Title: Bacteroides thetaiotaomicron Large ribosomal subunit protein uL14 (rplN) [Q8A486]

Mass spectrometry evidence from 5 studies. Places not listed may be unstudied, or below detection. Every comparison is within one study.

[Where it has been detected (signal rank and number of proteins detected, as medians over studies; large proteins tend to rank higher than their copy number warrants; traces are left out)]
  cultured cells (Bacteroides thetaiotaomicron with Agathobacter rectalis)	#77 of 2000 (1 study)
  cultured cells	#100 of 1900 (4 studies, 24 to 960)

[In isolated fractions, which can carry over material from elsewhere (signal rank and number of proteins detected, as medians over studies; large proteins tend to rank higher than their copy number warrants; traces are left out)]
  cultured cells, membranes	#110 of 3200 (1 study)

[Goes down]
  egg-white protein vs glucose as sole carbon source, in Bacteroides thetaiotaomicron VPI-5482 cultures in minimal medium: 2.9x (n=3)
  mucin vs glucose as sole carbon source, in Bacteroides thetaiotaomicron VPI-5482 cultures in minimal medium: 2.5x (n=3)
  soy protein vs glucose as sole carbon source, in Bacteroides thetaiotaomicron VPI-5482 cultures in minimal medium: 1.8x (n=3)
  egg-white protein vs yeast protein as sole carbon source, in Bacteroides thetaiotaomicron VPI-5482 cultures in minimal medium: 2.2x (n=4)